# Mesocricetus auratus Bcar1 – Breast cancer anti-estrogen resistance protein 1 isoform X4

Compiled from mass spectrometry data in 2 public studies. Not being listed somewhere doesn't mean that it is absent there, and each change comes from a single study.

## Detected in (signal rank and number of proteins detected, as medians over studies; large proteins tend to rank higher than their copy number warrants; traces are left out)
BHK-21 cells  no. 3000 of 7000 (1 study)
inferior colliculus  no. 3400 of 5000 (1 study)

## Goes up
4 °C cold exposure vs 37 °C, in hamster BHK-21 fibroblast cells: 1.8x (n=4)